Mouse blood plasma proteome in C57BL/6 mice before and 5 days after infection with HpHbR-knockout Trypanosoma brucei brucei

Plasma was taken from the tail tip of C57BL/6 mice before and 5 days after infection with bloodstream-form Trypanosoma brucei brucei, around the first peak of parasitaemia. The parasites lacked their haptoglobin–haemoglobin receptor (HpHbR), which normally lets them take up host haemoglobin bound to the plasma protein haptoglobin. The plasma was profiled by label-free DIA mass spectrometry.

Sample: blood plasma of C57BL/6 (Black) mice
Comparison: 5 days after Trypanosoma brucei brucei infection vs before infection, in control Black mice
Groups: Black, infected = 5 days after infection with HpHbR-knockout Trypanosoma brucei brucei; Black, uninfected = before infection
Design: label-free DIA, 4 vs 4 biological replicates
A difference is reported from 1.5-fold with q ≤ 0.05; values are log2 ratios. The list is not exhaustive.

Of 925 proteins compared, 90 were higher and 120 lower in “Black, infected” than in “Black, uninfected”.

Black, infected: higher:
gene,log2 ratio,same direction in
Saa2,+11.2,4/4
Hp,+10.3,4/4
Saa1,+9.9,4/4
Orm2,+6.4,4/4
Prg4,+4.5,4/4
Ctsc,+4.4,4/4
Ifi30,+4.4,4/4
Lcn2,+4.3,4/4
Lgmn,+4.3,4/4
Cd14,+4.2,4/4
Adh1,+4.0,4/4
Phpt1,+3.9,4/4
Fah,+3.9,4/4
Got1,+3.5,4/4
Fgl1,+3.3,4/4
Apcs,+3.3,4/4
Pgm1,+3.2,4/4
Spr,+3.1,4/4
Aldob,+3.0,4/4
Mpo,+3.0,4/4
Wars1,+2.9,4/4
Ctsd,+2.9,4/4
Gstm1,+2.9,4/4
Lbp,+2.9,4/4
Nme1,+2.8,4/4
Lgals1,+2.8,4/4
Mdh1,+2.8,4/4
Sec14l2,+2.7,4/4
Gstm2,+2.7,4/4
Plod1,+2.6,4/4
Aldh1a1,+2.6,4/4
Isg15,+2.6,4/4
Samhd1,+2.5,4/4
Il18bp,+2.5,4/4
Ahcy,+2.5,4/4
Psap,+2.5,4/4
Fasn,+2.5,4/4
Selenbp1,+2.4,4/4
Ppa1,+2.4,4/4
Hsp90aa1,+2.3,4/4
Hsp90ab1,+2.3,4/4
Nid1,+2.3,4/4
Grn,+2.3,4/4
Sord,+2.2,4/4
Apeh,+2.2,4/4
Gclc,+2.2,4/4
Dhrs11,+2.2,4/4
Akr1b1,+2.1,4/4
Psme1,+2.1,4/4
Idh1,+2.1,4/4
Ctss,+2.1,4/4
Psmd5,+2.0,4/4
Gpi,+2.0,4/4
Gnpda1,+2.0,4/4
Adsl,+1.9,4/4
Ranbp1,+1.9,4/4
Cyb5a,+1.9,4/4
Aldh1a7,+1.9,4/4
Gapdh,+1.9,4/4
Gstp1,+1.9,4/4
Fth1,+1.9,4/4
Psme2,+1.8,4/4
H2-Q4,+1.8,4/4
Ca1,+1.8,4/4
Cndp2,+1.8,4/4
Pnp2,+1.8,4/4
Pebp1,+1.8,4/4
Serpina7,+1.8,4/4
Glo1,+1.8,4/4
Bpgm,+1.7,4/4
Prdx6,+1.7,4/4
Orm1,+1.7,4/4
Lpl,+1.7,3/3
Txn,+1.7,4/4
Sod1,+1.7,4/4
Serpina3n,+1.6,4/4
Nme2,+1.5,4/4
Pgp,+1.5,4/4
Pnp,+1.5,4/4
Ldha,+1.5,4/4
Blvrb,+1.5,4/4
Hpx,+1.5,4/4
Lcp1,+1.4,4/4
Gpx1,+1.4,4/4
Atic,+1.4,4/4
Ca2,+1.3,4/4
Cat,+1.2,4/4
Gda,+1.2,4/4
Hba,+1.0,4/4
Hbb-bs,+1.0,4/4

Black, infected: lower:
gene,log2 ratio,same direction in
Col11a2,-4.6,4/4
Ilk,-3.9,3/3
Ppbp,-3.8,4/4
Colec10,-3.8,2/2
Serpine2,-3.7,3/3
Rbp4,-3.6,4/4
Col1a2,-3.6,4/4
Col1a1,-3.5,4/4
Reg3g,-3.3,2/2
Mup10,-3.1,4/4
Tpm4,-3.1,4/4
Pcbp2,-3.1,4/4
Chit1,-3.0,3/3
Fcn1,-2.9,4/4
Fermt3,-2.9,4/4
Thbs1,-2.9,4/4
Tln1,-2.8,4/4
Dnm1l,-2.8,3/3
Mgam,-2.7,4/4
Igfals,-2.7,4/4
F13a1,-2.7,4/4
Myh9,-2.7,4/4
Pf4,-2.6,4/4
Ttr,-2.6,4/4
Glycam1,-2.6,4/4
Flna,-2.5,4/4
Rap1b,-2.5,4/4
Igkv6-32,-2.5,4/4
Mmp2,-2.4,4/4
Rsu1,-2.4,4/4
Albfm1,-2.4,4/4
Ighv7-1,-2.4,4/4
Myl6,-2.4,4/4
Mup3,-2.4,4/4
F13b,-2.4,4/4
Vasn,-2.3,4/4
Ighv5-4,-2.3,4/4
Apoc3,-2.2,4/4
Gp5,-2.2,3/3
Tuba4a,-2.2,4/4
Gp1ba,-2.1,4/4
Tfpi,-2.1,4/4
Spp2,-2.1,4/4
Klkb1,-2.1,4/4
Serpina1d,-2.1,4/4
Cfhr4,-2.1,4/4
Serpina6,-2.0,4/4
Dpep2,-2.0,4/4
Igkv9-120,-2.0,4/4
Ighv5-15,-2.0,4/4
Adipoq,-2.0,4/4
P01636,-2.0,4/4
Igfbp3,-1.9,4/4
P01675,-1.9,4/4
Ces1c,-1.9,4/4
P18528,-1.9,4/4
Gpld1,-1.9,4/4
Ighv8-5,-1.9,4/4
A2m,-1.9,4/4
Amy1,-1.9,4/4
Gsn,-1.9,4/4
Masp2,-1.9,4/4
Mug1,-1.8,4/4
Igkv9-124,-1.8,4/4
Fn1,-1.8,4/4
Mbl2,-1.8,4/4
Man2b1,-1.8,4/4
Serpinf1,-1.8,4/4
Selenop,-1.8,4/4
Lifr,-1.8,4/4
Ncam1,-1.8,4/4
Masp1,-1.8,4/4
Ighv5-9-1,-1.8,4/4
Apoc2,-1.8,4/4
Clec11a,-1.7,4/4
Afm,-1.7,4/4
Ace,-1.7,4/4
Hgfac,-1.7,4/4
Cpn2,-1.7,4/4
Agt,-1.7,4/4
Ecm1,-1.7,4/4
Alb,-1.7,4/4
Fetub,-1.7,4/4
Serpinc1,-1.7,4/4
Apoa2,-1.7,4/4
Il1rap,-1.7,4/4
Serpina1a,-1.6,4/4
Igkv12-41,-1.6,4/4
Cpn1,-1.6,4/4
Cst6,-1.6,4/4
Serpina1b,-1.6,4/4
Igkv16-104,-1.6,4/4
Apoh,-1.6,4/4
F12,-1.6,4/4
Ces1b,-1.5,4/4
Cfp,-1.5,4/4
Bche,-1.5,4/4
C3,-1.5,4/4
Ighv5-17,-1.5,4/4
C7,-1.5,4/4
Ighg1,-1.4,4/4
Ighg2b,-1.4,4/4
Ahsg,-1.4,4/4
Itih2,-1.4,4/4
Azgp1,-1.4,4/4
Cfd,-1.4,4/4
Inhca,-1.3,4/4
Plg,-1.3,4/4
Pzp,-1.3,4/4
Igkv5-48,-1.3,4/4
Serpina3k,-1.3,4/4
Pi16,-1.3,4/4
Ighv9-2,-1.3,4/4

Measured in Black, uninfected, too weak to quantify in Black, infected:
gene,replicates detected
Treml1,4/4
Alox12,4/4
Itga2b,4/4
Angptl6,4/4
Itga2,4/4
Cd9,4/4
Reln,4/4

The largest rises are in classic acute-phase proteins: serum amyloid A-1 and A-2, haptoglobin and alpha-1-acid glycoprotein 2. Platelet proteins such as Pf4, Ppbp and integrin alpha-IIb fall or go undetected after infection, which may reflect thrombocytopenia but also depends on how much platelet material stays in the plasma. Cytosolic liver enzymes like fumarylacetoacetase, Adh1 and aldolase B rise, consistent with leakage from tissue.